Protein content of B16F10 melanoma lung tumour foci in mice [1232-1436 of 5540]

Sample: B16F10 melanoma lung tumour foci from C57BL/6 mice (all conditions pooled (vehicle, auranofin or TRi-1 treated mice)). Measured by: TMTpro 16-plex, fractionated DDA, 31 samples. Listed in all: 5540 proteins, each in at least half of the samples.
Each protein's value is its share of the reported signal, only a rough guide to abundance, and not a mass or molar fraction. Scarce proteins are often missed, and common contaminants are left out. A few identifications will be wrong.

gene name	accession	description	abundance (%)
Ctss	O70370	Cathepsin S	0.017
Top2b	Q64511	DNA topoisomerase 2-beta	0.017
Serpinb1a	Q9D154	Leukocyte elastase inhibitor A	0.017
Ubap2l	Q80X50	Ubiquitin-associated protein 2-like	0.017
Sec23ip	Q6NZC7	SEC23-interacting protein	0.017
Pgrmc1	O55022	Membrane-associated progesterone receptor component 1	0.017
Lnpep	Q8C129	Leucyl-cystinyl aminopeptidase	0.017
Gpx4	O70325	Phospholipid hydroperoxide glutathione peroxidase GPX4	0.017
Ufl1	Q8CCJ3	E3 UFM1-protein ligase 1	0.017
Pdcd10	Q8VE70	Programmed cell death protein 10	0.017
Hmgb2	P30681	High mobility group protein B2	0.017
Snw1	Q9CSN1	SNW domain-containing protein 1	0.017
Chchd6	Q91VN4	MICOS complex subunit Mic25	0.017
Aldh3a2	P47740	Aldehyde dehydrogenase family 3 member A2	0.017
Lars1	Q8BMJ2	Leucine--tRNA ligase, cytoplasmic	0.017
Col5a2	Q3U962	Collagen alpha-2(V) chain	0.017
Snrpa1	P57784	U2 small nuclear ribonucleoprotein A'	0.017
Tm9sf2	P58021	Transmembrane 9 superfamily member 2	0.017
Twf2	Q9Z0P5	Twinfilin-2	0.017
Slc25a24	Q8BMD8	Mitochondrial adenyl nucleotide antiporter SLC25A24	0.017
Sf1	Q64213	Splicing factor 1	0.017
Dtx3l	Q3UIR3	E3 ubiquitin-protein ligase DTX3L	0.017
Ncln	Q8VCM8	BOS complex subunit NCLN	0.017
Anpep	P97449	Aminopeptidase N	0.017
Cdh5	P55284	Cadherin-5	0.017
Tbcb	Q9D1E6	Tubulin-folding cofactor B	0.017
Asl	Q91YI0	Argininosuccinate lyase	0.017
Grhpr	Q91Z53	Glyoxylate reductase/hydroxypyruvate reductase	0.017
Ctps1	P70698	CTP synthase 1	0.017
Thbs1	P35441	Thrombospondin-1	0.017
Lsm6	P62313	U6 snRNA-associated Sm-like protein LSm6	0.017
Slc25a20	Q9Z2Z6	Mitochondrial carnitine/acylcarnitine carrier protein	0.017
Pdhb	Q9D051	Pyruvate dehydrogenase E1 component subunit beta, mitochondrial	0.017
Naxd	Q9CZ42	ATP-dependent (S)-NAD(P)H-hydrate dehydratase	0.017
Svil	Q8K4L3	Supervillin	0.017
Grb2	Q60631	Growth factor receptor-bound protein 2	0.017
Lsp1	P19973	Lymphocyte-specific protein 1	0.017
Tmem33	Q9CR67	Transmembrane protein 33	0.017
Ecpas	Q6PDI5	Proteasome adapter and scaffold protein ECM29	0.017
Cops3	O88543	COP9 signalosome complex subunit 3	0.016
Acaa1a/Acaa1b	Q921H8	3-ketoacyl-CoA thiolase A, peroxisomal	0.016
Tomm34	Q9CYG7	Mitochondrial import receptor subunit TOM34	0.016
Tgfbi	P82198	Transforming growth factor-beta-induced protein ig-h3	0.016
Acbd3	Q8BMP6	Golgi resident protein GCP60	0.016
Nebl	Q9DC07	LIM zinc-binding domain-containing Nebulette	0.016
Cltb	Q6IRU5	Clathrin light chain B	0.016
Snrpd2	P62317	Small nuclear ribonucleoprotein Sm D2	0.016
Fkbp9	Q9Z247	Peptidyl-prolyl cis-trans isomerase FKBP9	0.016
Dnajc8	Q6NZB0	DnaJ homolog subfamily C member 8	0.016
Ahsg	P29699	Alpha-2-HS-glycoprotein	0.016
Ufd1	P70362	Ubiquitin recognition factor in ER-associated degradation protein 1	0.016
Chil3	O35744	Chitinase-like protein 3	0.016
Nop58	Q6DFW4	Nucleolar protein 58	0.016
Lrrc47	Q505F5	Leucine-rich repeat-containing protein 47	0.016
Eif4e	P63073	Eukaryotic translation initiation factor 4E	0.016
Capza1	P47753	F-actin-capping protein subunit alpha-1	0.016
Gpx1	P11352	Glutathione peroxidase 1	0.016
Mtrex	Q9CZU3	Exosome RNA helicase MTR4	0.016
Atxn2l	Q7TQH0	Ataxin-2-like protein	0.016
RTRAF	Q9CQE8	RNA transcription, translation and transport factor protein	0.016
Eif3d	O70194	Eukaryotic translation initiation factor 3 subunit D	0.016
Tm9sf3	Q9ET30	Transmembrane 9 superfamily member 3	0.016
Arl8a	Q8VEH3	ADP-ribosylation factor-like protein 8A	0.016
Cops6	O88545	COP9 signalosome complex subunit 6	0.016
Eif2a	Q8BJW6	Eukaryotic translation initiation factor 2A	0.016
Sp100	O35892	Nuclear autoantigen Sp-100	0.016
Stk4	Q9JI11	Serine/threonine-protein kinase 4	0.016
Wnk1	P83741	Serine/threonine-protein kinase WNK1	0.016
Plxnb2	B2RXS4	Plexin-B2	0.016
Atp6v1d	P57746	V-type proton ATPase subunit D	0.016
Ptk7	Q8BKG3	Inactive tyrosine-protein kinase 7	0.016
Rab3gap2	Q8BMG7	Rab3 GTPase-activating protein non-catalytic subunit	0.016
Tfam	P40630	Transcription factor A, mitochondrial	0.016
Hnrnpd	Q60668	Heterogeneous nuclear ribonucleoprotein D0	0.016
Dkc1	Q9ESX5	H/ACA ribonucleoprotein complex subunit DKC1	0.016
Stk10	O55098	Serine/threonine-protein kinase 10	0.016
Fbl	P35550	rRNA 2'-O-methyltransferase fibrillarin	0.016
Pmm2	Q9Z2M7	Phosphomannomutase 2	0.016
Glb1	P23780	Beta-galactosidase	0.016
Adsl	P54822	Adenylosuccinate lyase	0.016
Dock7	Q8R1A4	Dedicator of cytokinesis protein 7	0.016
Lamp1	P11438	Lysosome-associated membrane glycoprotein 1	0.016
Dync1i2	O88487	Cytoplasmic dynein 1 intermediate chain 2	0.016
Plod3	Q9R0E1	Multifunctional procollagen lysine hydroxylase and glycosyltransferase LH3	0.016
Mri1	Q9CQT1	Methylthioribose-1-phosphate isomerase	0.016
Ltf	P08071	Lactotransferrin	0.016
Mtdh	Q80WJ7	Protein LYRIC	0.016
Ssrp1	Q08943	FACT complex subunit SSRP1	0.016
Vtn	P29788	Vitronectin	0.016
Rad23a	P54726	UV excision repair protein RAD23 homolog A	0.016
Fmnl1	Q9JL26	Formin-like protein 1	0.016
Acp1	Q9D358	Low molecular weight phosphotyrosine protein phosphatase	0.016
Tgfb1i1	Q62219	Transforming growth factor beta-1-induced transcript 1 protein	0.016
Rbmx	Q9WV02	RNA-binding motif protein, X chromosome	0.016
Tbca	P48428	Tubulin-specific chaperone A	0.016
Cst3	P21460	Cystatin-C	0.016
Fnta	Q61239	Protein farnesyltransferase/geranylgeranyltransferase type-1 subunit alpha	0.016
Git2	Q9JLQ2	ARF GTPase-activating protein GIT2	0.016
Dsp	E9Q557	Desmoplakin	0.015
Farp1	F8VPU2	FERM, ARHGEF and pleckstrin domain-containing protein 1	0.015
Tuba1c	P68373	Tubulin alpha-1C chain	0.015
Cmpk1	Q9DBP5	UMP-CMP kinase	0.015
Polr2e	Q80UW8	DNA-directed RNA polymerases I, II, and III subunit RPABC1	0.015
Pdlim2	Q8R1G6	PDZ and LIM domain protein 2	0.015
Cacybp	Q9CXW3	Calcyclin-binding protein	0.015
Wdr3	Q8BHB4	WD repeat-containing protein 3	0.015
Fkbp2	P45878	Peptidyl-prolyl cis-trans isomerase FKBP2	0.015
Loxl1	P97873	Lysyl oxidase homolog 1	0.015
Zbp1	Q9QY24	Z-DNA-binding protein 1	0.015
Acat2	Q8CAY6	Acetyl-CoA acetyltransferase, cytosolic	0.015
Csnk2a1	Q60737	Casein kinase II subunit alpha	0.015
Abce1	P61222	ATP-binding cassette sub-family E member 1	0.015
Hspa1a/Hspa1b	Q61696	Heat shock 70 kDa protein 1A	0.015
Sorbs1	Q62417	Sorbin and SH3 domain-containing protein 1	0.015
Gbe1	Q9D6Y9	1,4-alpha-glucan-branching enzyme	0.015
Ptgis	O35074	Prostacyclin synthase	0.015
Actl6a	Q9Z2N8	Actin-like protein 6A	0.015
Esyt2	Q3TZZ7	Extended synaptotagmin-2	0.015
Ciapin1	Q8WTY4	Anamorsin	0.015
Serpina1a/Serpina1c	P07758	Alpha-1-antitrypsin 1-1	0.015
P10404	P10404	MLV-related proviral Env polyprotein	0.015
Atp6v1f	Q9D1K2	V-type proton ATPase subunit F	0.015
Fscn1	Q61553	Fascin	0.015
Ybx1	P62960	Y-box-binding protein 1	0.015
Adprh	P54923	ADP-ribosylhydrolase ARH1	0.015
Add3	Q9QYB5	Gamma-adducin	0.015
Ighm	P01872	Immunoglobulin heavy constant mu	0.015
Srpra	Q9DBG7	Signal recognition particle receptor subunit alpha	0.015
Arrb2	Q91YI4	Beta-arrestin-2	0.015
Atp6v0d1	P51863	V-type proton ATPase subunit d 1	0.015
Pck2	Q8BH04	Phosphoenolpyruvate carboxykinase [GTP], mitochondrial	0.015
Crkl	P47941	Crk-like protein	0.015
Gosr2	O35166	Golgi SNAP receptor complex member 2	0.015
Eif3g	Q9Z1D1	Eukaryotic translation initiation factor 3 subunit G	0.015
Gsta4	P24472	Glutathione S-transferase A4	0.015
Sntb2	Q61235	Beta-2-syntrophin	0.015
Abhd12	Q99LR1	Lysophosphatidylserine lipase ABHD12	0.015
Ppm1g	Q61074	Protein phosphatase 1G	0.015
Ppt1	O88531	Palmitoyl-protein thioesterase 1	0.015
Tsn	Q62348	Translin	0.015
Ctsl	P06797	Procathepsin L	0.015
Ppil1	Q9D0W5	Peptidyl-prolyl cis-trans isomerase-like 1	0.015
Cd74	P04441	H-2 class II histocompatibility antigen gamma chain	0.015
Sh3glb1	Q9JK48	Endophilin-B1	0.015
Iah1	Q9DB29	Isoamyl acetate-hydrolyzing esterase 1 homolog	0.015
Rcn1	Q05186	Reticulocalbin-1	0.015
Pepd	Q11136	Xaa-Pro dipeptidase	0.015
Cnbp	P53996	CCHC-type zinc finger nucleic acid binding protein	0.015
Nif3l1	Q9EQ80	NIF3-like protein 1	0.015
Copg2	Q9QXK3	Coatomer subunit gamma-2	0.015
Psmb2	Q9R1P3	Proteasome subunit beta type-2	0.015
Mtmr2	Q9Z2D1	Phosphatidylinositol-3,5-bisphosphate 3-phosphatase MTMR2	0.015
Tom1	O88746	Target of Myb1 membrane trafficking protein	0.015
Ndufb3	Q9CQZ6	NADH dehydrogenase [ubiquinone] 1 beta subcomplex subunit 3	0.015
Ppif	Q99KR7	Peptidyl-prolyl cis-trans isomerase F, mitochondrial	0.015
Atp5f1d	Q9D3D9	ATP synthase F(1) complex subunit delta, mitochondrial	0.015
Umps	P13439	Uridine 5'-monophosphate synthase	0.015
Entpd1	P55772	Ectonucleoside triphosphate diphosphohydrolase 1	0.015
Gsto1	O09131	Glutathione S-transferase omega-1	0.015
Fbln1	Q08879	Fibulin-1	0.015
Scarb2	O35114	Lysosome membrane protein 2	0.014
Dcps	Q9DAR7	m7GpppX diphosphatase	0.014
Rac2	Q05144	Ras-related C3 botulinum toxin substrate 2	0.014
Psmb9	P28076	Proteasome subunit beta type-9	0.014
Pycr2	Q922Q4	Pyrroline-5-carboxylate reductase 2	0.014
Get3	O54984	ATPase GET3	0.014
Naca	P70670	Nascent polypeptide-associated complex subunit alpha, muscle-specific form	0.014
Tubb3	Q9ERD7	Tubulin beta-3 chain	0.014
Igkc	P01837	Immunoglobulin kappa constant	0.014
Rab1b	Q9D1G1	Ras-related protein Rab-1B	0.014
Stmn1	P54227	Stathmin	0.014
Dag1	Q62165	Dystroglycan 1	0.014
Rap1gds1	E9Q912	Rap1 GTPase-GDP dissociation stimulator 1	0.014
Cyp2f2	P33267	Cytochrome P450 2F2	0.014
Cops5	O35864	COP9 signalosome complex subunit 5	0.014
Sdcbp	O08992	Syntenin-1	0.014
Pycard	Q9EPB4	Apoptosis-associated speck-like protein containing a CARD	0.014
Srprb	P47758	Signal recognition particle receptor subunit beta	0.014
Slco2a1	Q9EPT5	Solute carrier organic anion transporter family member 2A1	0.014
Cdc5l	Q6A068	Cell division cycle 5-like protein	0.014
Nub1	P54729	NEDD8 ultimate buster 1	0.014
Chchd4	Q8VEA4	Mitochondrial intermembrane space import and assembly protein 40	0.014
Isyna1	Q9JHU9	Inositol-3-phosphate synthase 1	0.014
Psmb5	O55234	Proteasome subunit beta type-5	0.014
Qdpr	Q8BVI4	Dihydropteridine reductase	0.014
Pccb	Q99MN9	Propionyl-CoA carboxylase beta chain, mitochondrial	0.014
Thop1	Q8C1A5	Thimet oligopeptidase	0.014
Psmb1	O09061	Proteasome subunit beta type-1	0.014
Gsr	P47791	Glutathione reductase, mitochondrial	0.014
Hspa4l	P48722	Heat shock 70 kDa protein 4L	0.014
Parp3	Q3ULW8	Protein mono-ADP-ribosyltransferase PARP3	0.014
Nmt1	O70310	Glycylpeptide N-tetradecanoyltransferase 1	0.014
Smchd1	Q6P5D8	Structural maintenance of chromosomes flexible hinge domain-containing protein 1	0.014
Ptk2	P34152	Focal adhesion kinase 1	0.014
Pfdn2	O70591	Prefoldin subunit 2	0.014
Srp54	P14576	Signal recognition particle subunit SRP54	0.014
Tbl1x	Q9QXE7	F-box-like/WD repeat-containing protein TBL1X	0.014
Ttr	P07309	Transthyretin	0.014
Pdcd6	P12815	Programmed cell death protein 6	0.014
Vps25	Q9CQ80	Vacuolar protein-sorting-associated protein 25	0.014
Plpbp	Q9Z2Y8	Pyridoxal phosphate homeostasis protein	0.014
Rab8a	P55258	Ras-related protein Rab-8A	0.014
Thbd	P15306	Thrombomodulin	0.014
Pspc1	Q8R326	Paraspeckle component 1	0.014
Mal2	Q8BI08	Protein MAL2	0.014